## Escherichia coli Ec723 biofilms: TMN exposure versus water

Biofilms of E. coli strain Ec723 were grown for 72 h. They were then exposed for 24 h at 20 °C to either the cationic amine biocide TMN at its minimum inhibitory concentration (6.67 mg/L) or to water. TMN, N-(3-aminopropyl)-N-dodecylpropane-1,3-diamine, is a disinfectant used in food processing that targets the cell envelope.

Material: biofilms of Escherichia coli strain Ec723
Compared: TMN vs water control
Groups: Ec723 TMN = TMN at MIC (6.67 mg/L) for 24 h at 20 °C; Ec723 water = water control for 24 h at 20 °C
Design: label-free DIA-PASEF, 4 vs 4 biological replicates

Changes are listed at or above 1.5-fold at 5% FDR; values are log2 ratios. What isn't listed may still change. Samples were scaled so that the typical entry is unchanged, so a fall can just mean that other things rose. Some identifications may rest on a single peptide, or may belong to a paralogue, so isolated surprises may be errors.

Of 2475 proteins compared, 3 were higher and 2 lower in “Ec723 TMN” than in “Ec723 water”.

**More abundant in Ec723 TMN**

| Gene | Description | Log2 ratio | Consistent replicates |
| --- | --- | --- | --- |
| uhpT | Hexose-6-phosphate:phosphate antiporter | +3.7 | 4/4 |
| tdcC | Threonine/serine transporter TdcC | +2.7 | 4/4 |
| ugd | UDP-glucose 6-dehydrogenase | +1.8 | 4/4 |

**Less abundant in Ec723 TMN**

| Gene | Protein | Log2 ratio | Consistent replicates |
| --- | --- | --- | --- |
| patA | Putrescine aminotransferase | -1.9 | 4/4 |
| csgD | CsgBAC operon transcriptional regulatory protein | -1.8 | 4/4 |

The sugar-phosphate transporter UhpT and UDP-glucose 6-dehydrogenase (Ugd) rise. Ugd makes UDP-glucuronic acid, a precursor for colanic acid and for modifications of lipopolysaccharide. CsgD, the master regulator of curli fimbriae, falls.